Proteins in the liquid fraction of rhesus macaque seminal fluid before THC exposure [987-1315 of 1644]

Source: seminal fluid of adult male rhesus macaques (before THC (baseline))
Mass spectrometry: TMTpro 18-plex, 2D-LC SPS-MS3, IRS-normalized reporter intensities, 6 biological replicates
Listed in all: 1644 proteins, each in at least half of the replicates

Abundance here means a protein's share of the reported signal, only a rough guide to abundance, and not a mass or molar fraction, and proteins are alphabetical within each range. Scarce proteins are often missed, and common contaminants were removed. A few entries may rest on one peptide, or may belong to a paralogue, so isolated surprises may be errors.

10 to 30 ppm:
gene	description
A0A1D5QNI2	Ig-like domain-containing protein
A0A1D5R185	Ig-like domain-containing protein
A0A1D5R1M9	S-phase kinase-associated protein 1
A0A5F7Z7S8	Peptidase S1 domain-containing protein
A0A5F7ZD63	Ig-like domain-containing protein
A0A5F7ZX84	Uncharacterized protein
A0A5F8A539	Ig-like domain-containing protein
A0A5F8AH97	Ig-like domain-containing protein
A0A5F8AK19	Ig-like domain-containing protein
A0A5F8ALU4	Ig-like domain-containing protein
ABO	ABO, alpha 1-3-N-acetylgalactosaminyltransferase and alpha 1-3-galactosyltransferase
ADAM30	Uncharacterized protein
ADH1A	Alcohol dehydrogenase 1A
AKAP14	A-kinase anchoring protein 14
ANXA4	Annexin
ARF4	ADP-ribosylation factor 4
ARF6	ADP ribosylation factor 6
ARL15	ADP ribosylation factor like GTPase 15
ATP6V1A	H(+)-transporting two-sector ATPase
B3GALT5	Hexosyltransferase
BCAT2	Branched-chain-amino-acid aminotransferase
BLVRB	Biliverdin reductase B
C15H9orf64	Queuosine salvage protein
C1H1orf56	Chromosome 1 C1orf56 homolog
C1R	Complement subcomponent C1r
CA11	Carbonic anhydrase 11
CADM1	Cell adhesion molecule 1
CAPS	Uncharacterized protein
CD36	Glycoprotein IIIb
CD82	CD82 molecule
CIAPIN1	Anamorsin
CIB1	Calcium and integrin binding 1
CNTN4	Contactin 4
COL4A2	Collagen IV NC1 domain-containing protein
COMT	Uncharacterized protein
COPB2	Coatomer subunit beta'
CPA5	Carboxypeptidase A5
CPQ	Carboxypeptidase Q
CRAT	Carnitine O-acetyltransferase
CT47B1	Uncharacterized protein
CUL1	Cullin 1
CUL5	Cullin 5
DCTN1	Dynactin subunit 1
DCXR	Uncharacterized protein
DNPEP	Aspartyl aminopeptidase
ECHS1	Uncharacterized protein
EHD1	EH domain containing 1
ENOSF1	L-fuconate dehydratase
EPDR1	Mammalian ependymin-related protein 1
ERBB3	Receptor protein-tyrosine kinase
FAM20B	FAM20B glycosaminoglycan xylosylkinase
FBXW9	F-box and WD repeat domain containing 9
FKBP4	Peptidylprolyl isomerase
FLNB	Filamin B
G6PD	Glucose-6-phosphate 1-dehydrogenase
GART	Trifunctional purine biosynthetic protein adenosine-3
GNA11	G protein subunit alpha 11
GNPNAT1	Glucosamine 6-phosphate N-acetyltransferase
GPC3	Glypican-3
GPC6	Uncharacterized protein
GPM6B	Glycoprotein M6B
GSK3B	Glycogen synthase kinase-3 beta
GSPT1	G1 to S phase transition 1
HIP1	Huntingtin interacting protein 1
HNRNPD	Heterogeneous nuclear ribonucleoprotein D0
HTRA1	Serine protease HTRA1
HTRA2	HtrA serine peptidase 2
HYAL1	Hyaluronidase
IGLV9-49	Immunoglobulin lambda variable 9-49
IL1RL2	Interleukin 1 receptor like 2
ILF2	DZF domain-containing protein
IPO5	Importin 5
ITIH1	Inter-alpha-trypsin inhibitor heavy chain 1
ITIH2	Inter-alpha-trypsin inhibitor heavy chain 2
ITIH4	Inter-alpha-trypsin inhibitor heavy chain 4
KALRN	Non-specific serine/threonine protein kinase
KIAA1549	KIAA1549
KPNB1	Karyopherin subunit beta 1
KRAS	KRAS proto-oncogene, GTPase
LACTB2	Beta-lactamase-like protein 2
LAMC1	Laminin subunit gamma-1
LANCL1	LanC-like protein 1
LASP1	LIM and SH3 domain protein 1
LCAT	Uncharacterized protein
LIPE	Hormone-sensitive lipase
LOC106993071	Ig-like domain-containing protein
LOC106997853	Histone H2B
LOC114674161	Galectin
LOC574167	Sc328
LOC694289	Guanine nucleotide-binding protein G(s) subunit alpha
LOC706634	Glutathione transferase
LOC713027	Alpha-amylase
LOC714226	SpaA domain-containing protein
LOC714675	LRRC37AB_C domain-containing protein
LOC715954	Ig-like domain-containing protein
LRRC37A	Uncharacterized protein
LTBP4	Latent transforming growth factor beta binding protein 4
LYPD6B	LY6/PLAUR domain containing 6B
LYZL6	Lysozyme like 6
MAN1B1	alpha-1,2-Mannosidase
MAT2A	S-adenosylmethionine synthase
MIF	Macrophage migration inhibitory factor
MMP9	92 kDa gelatinase
MOBKL1B	Mps one binder kinase activator-like 1B
MROH2B	Maestro heat like repeat family member 2B
MS4A14	Uncharacterized protein
MTAP	S-methyl-5'-thioadenosine phosphorylase
MUC20	Mucin 20, cell surface associated
MUCL1	Uncharacterized protein
MYADM	Myeloid-associated differentiation marker
MYL6	Uncharacterized protein
MYO1C	Myosin IC
MYO6	Unconventional myosin-6
NACA	NAC-A/B domain-containing protein
NAE1	NEDD8-activating enzyme E1 regulatory subunit
NSFL1C	NSFL1 cofactor p47
NUP50	Nuclear pore complex protein Nup50 isoform b
OSBPL2	Oxysterol-binding protein
PACSIN3	Protein kinase C and casein kinase substrate in neurons 3
PAOX	Amino_oxidase domain-containing protein
PDLIM5	PDZ and LIM domain 5
PGM3	Phosphoacetylglucosamine mutase
PITHD1	PITH domain containing 1
PLEC	Plectin
PODN	Podocan
PPA1	Inorganic diphosphatase
PRDX4	Peroxiredoxin 4
PSMD7	MPN domain-containing protein
PTK7	Protein tyrosine kinase 7 (inactive)
RAB7A	RAB7A, member RAS oncogene family
RALGAPA1	Ral GTPase activating protein catalytic subunit alpha 1
RANBP2	Uncharacterized protein
RBKS	Ribokinase
RCN2	Reticulocalbin 2
RGN	Gluconolactonase
RIDA	2-iminobutanoate/2-iminopropanoate deaminase
RPE	Ribulose-phosphate 3-epimerase
S100A11	Protein S100
SCG3	Secretogranin III
SCUBE2	Signal peptide, CUB domain and EGF like domain containing 2
SEC14L2	Uncharacterized protein
SEMA3F	Semaphorin 3F
SEMA7A	Semaphorin 7A
SERPINA6	Serpin family A member 6
SERPINB8	Serpin B8 isoform a
SERPINE2	Serpin family E member 2
SEZ6L2	Seizure 6-like protein 2 isoform 2
SLC17A5	Sialin
SLC44A5	Choline transporter-like protein
SMS	Spermine synthase
SND1	Staphylococcal nuclease domain-containing protein
SPA17	Sperm autoantigenic protein 17
SPARC	Osteonectin
ST6GALNAC1	ST6 N-acetylgalactosaminide alpha-2,6-sialyltransferase 1
ST6GALNAC6	Alpha-N-acetylgalactosaminide alpha-2,6-sialyltransferase 6
STAMBPL1	Apo-1 antigen
SUSD1	Sushi domain containing 1
TENM1	Teneurin transmembrane protein 1
TSN	Component 3 of promoter of RISC
TUBA3E	Tubulin alpha chain
TUBB	Tubulin beta chain
UBE2D2	Ubiquitin conjugating enzyme E2 D2
VTCN1	V-set domain containing T cell activation inhibitor 1
XPNPEP2	X-prolyl aminopeptidase 2

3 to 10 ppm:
gene	protein_name
A0A5F8ABZ4	Ig-like domain-containing protein
A0A5F8AK35	Ig-like domain-containing protein
A0A5F8ASD0	Ig-like domain-containing protein
A0A5F8AU36	Plastocyanin-like domain-containing protein
A4GALT	Alpha-1,4-N-acetylglucosaminyltransferase
ACAA2	3-ketoacyl-CoA thiolase, mitochondrial
ACP6	Acid phosphatase 6, lysophosphatidic
ACSL1	Arachidonate--CoA ligase
ADAM10	Disintegrin and metalloproteinase domain-containing protein 10
ADI1	Acireductone dioxygenase
ADPGK	ADP dependent glucokinase
ADPRS	Uncharacterized protein
ADSS2	Adenylosuccinate synthetase isozyme 2
AK2	Adenylate kinase 2, mitochondrial
AKR7L	Aldo_ket_red domain-containing protein
AP1B1	AP complex subunit beta
AP1G1	AP-1 complex subunit gamma
ATIC	AICAR transformylase/inosine monophosphate cyclohydrolase
ATP13A4	Cation-transporting ATPase
ATP1B3	Sodium/potassium-transporting ATPase subunit beta
ATP8B3	Phospholipid-transporting ATPase
BAG6	BCL2-associated athanogene 6
BCHE	Carboxylic ester hydrolase
BLOC1S5	Uncharacterized protein
BPNT2	3'(2'), 5'-bisphosphate nucleotidase 2
C1QB	Complement C1q subcomponent subunit B
CAB39L	Calcium binding protein 39 like
CD47	Integrin-associated protein
CD99L2	CD99 molecule like 2
CDC37	Hsp90 chaperone protein kinase-targeting subunit
CLDN3	Claudin
COL4A3	Collagen type IV alpha 3 chain
CORO1A	Coronin
CRIP2	Cysteine rich protein 2
CRP	Pentaxin
CRYM	Ketimine reductase mu-crystallin
CSF1	Macrophage colony-stimulating factor 1
CUL4B	Cullin 4B
CXCL12	C-X-C motif chemokine 12
DGKA	Diacylglycerol kinase
DNASE1L1	Deoxyribonuclease
DTD2	D-aminoacyl-tRNA deacylase
DTYMK	dTMP kinase
DYNLL1	Dynein light chain
EEF1A2	Eukaryotic translation elongation factor 1 alpha 2
EFEMP1	EGF containing fibulin extracellular matrix protein 1
EFNB2	Ephrin B2
ELOC	Elongin-C
ENDOD1	Endonuclease domain-containing 1 protein
EPS8	Epidermal growth factor receptor pathway substrate 8
F6XRN0	Ubiquitin-like domain-containing protein
F7A308	IGv domain-containing protein
F7A8G3	Ig-like domain-containing protein
FAF1	FAS-associated factor 1
FAHD2A	Fumarylacetoacetate hydrolase domain-containing protein 2A
FDPS	Farnesyl pyrophosphate synthase isoform a
FGL2	Fibrinogen C-terminal domain-containing protein
GALNT3	Polypeptide N-acetylgalactosaminyltransferase
GLRX	Glutaredoxin
GMDS	GDP-D-mannose dehydratase
GMFB	Glia maturation factor
GML	UPAR/Ly6 domain-containing protein
GNA13	G protein subunit alpha 13
GNAI2	Guanine nucleotide-binding protein G(I) subunit alpha-2 isoform 1
GPC2	Uncharacterized protein
H1-2	H15 domain-containing protein
HGD	Homogentisate 1,2-dioxygenase
HIKESHI	Protein Hikeshi
HPSE	Heparanase
HSPE1	10 kDa chaperonin
HUWE1	HECT-type E3 ubiquitin transferase
HYI	Putative hydroxypyruvate isomerase
HYOU1	Hypoxia up-regulated 1
IGHV3-72	Immunoglobulin heavy variable 3-72
ISG15	Ubiquitin-like protein ISG15
ISOC1	Isochorismatase domain-containing protein 1
ISOC2	Isochorismatase domain containing 2
ITPR2	Inositol 1,4,5-trisphosphate receptor
LAMA3	Laminin subunit alpha 3
LCMT1	Leucine carboxyl methyltransferase 1
LMNA	Lamin A/C
LOC114675527	Lysosomal acid phosphatase
LOC114675532	Serine/threonine-protein phosphatase
LOC702037	Argininosuccinate synthase
LOC711690	15-oxoprostaglandin 13-reductase
LOC713135	Cystatin domain-containing protein
LOC717842	Protein misato homolog 1
LPL	Lipoprotein lipase
LY6G5C	Lymphocyte antigen 6 complex locus protein G5c
LYPLA1	Acyl-protein thioesterase 1
MAGOH	CXXC motif containing zinc binding protein
MATN2	Matrilin 2
MB	Myoglobin
MELTF	Melanotransferrin
METAP1	Methionine aminopeptidase
METRN	Uncharacterized protein
MRPL10	Uncharacterized protein
NAGK	GlcNAc kinase
NCSTN	Nicastrin
NHLRC3	NHL repeat containing 3
NPM1	Nucleophosmin
NRG2	Neuregulin 2
NRP1	Neuropilin
NUDT5	Nudix hydrolase 5
OLA1	Obg-like ATPase 1
OSMR	Oncostatin M receptor
OVCH2	Ovochymase 2
OXCT1	Succinyl-CoA:3-ketoacid-coenzyme A transferase
PBLD	Phenazine biosynthesis like protein domain containing
PDCD10	Programmed cell death 10
PDGFA	Platelet derived growth factor subunit A
PDGFC	Platelet-derived growth factor C
PDGFD	Platelet-derived growth factor D
PDHB	Pyruvate dehydrogenase E1 component subunit beta
PFKFB2	6-phosphofructo-2-kinase/fructose-2, 6-biphosphatase 2 isoform a
PGLS	6-phosphogluconolactonase
PHPT1	14 kDa phosphohistidine phosphatase
PLAUR	Plasminogen activator, urokinase receptor
PLCZ1	Phosphoinositide phospholipase C
PLIN3	Perilipin
PPM1A	Protein-serine/threonine phosphatase
PPM1J	Protein phosphatase, Mg2+/Mn2+ dependent 1J
PPP1R11	E3 ubiquitin-protein ligase PPP1R11
PPP2CB	Serine/threonine-protein phosphatase
PRPSAP1	Phosphoribosyl pyrophosphate synthase-associated protein 1
PRPSAP2	Phosphoribosyl pyrophosphate synthetase associated protein 2
PRSS42P	Peptidase S1 domain-containing protein
PYGB	Alpha-1,4 glucan phosphorylase
RAB35	Uncharacterized protein
RAB5A	Uncharacterized protein
RAB5B	RAB5B, member RAS oncogene family
RFNG	RFNG O-fucosylpeptide 3-beta-N-acetylglucosaminyltransferase
RMDN1	Regulator of microtubule dynamics 1
RPL12	60S ribosomal protein L12
RPN2	Dolichyl-diphosphooligosaccharide--protein glycosyltransferase subunit 2
RUVBL2	RuvB-like helicase
SBDS	Ribosome maturation protein SBDS
SELENOM	Sep15_SelM domain-containing protein
SH3GLB1	Endophilin-B1
SHH	Hedgehog protein
SLC22A14	Solute carrier family 22 member 14
SNAP23	Synaptosomal-associated protein
SPINK13	Epididymis-specific trypsin inhibitor-like protein
ST14	Suppression of tumorigenicity 14
STAT3	Signal transducer and activator of transcription
STRADA	STE20 related adaptor alpha
SYPL1	Synaptophysin like 1
TATDN1	Uncharacterized protein
TFF3	P-type domain-containing protein
TGFB1	Transforming growth factor beta
TGFBI	Transforming growth factor beta induced
TLN1	Talin 1
TMBIM1	Transmembrane BAX inhibitor motif containing 1
TMEM190	Transmembrane protein 190
TOM1L1	TOM1-like protein 1
TPM1	Tropomyosin 1
TSPAN14	Tetraspanin 14
UBQLN1	Protein linking IAP with cytoskeleton 1
UROD	Uroporphyrinogen decarboxylase
VAPA	MSP domain-containing protein
WBP2NL	WBP2 N-terminal like
YARS1	Tyrosine--tRNA ligase
YOD1	Ubiquitin thioesterase OTU1
YWHAG	14-3-3 protein gamma
ZNF475	Zinc finger protein 475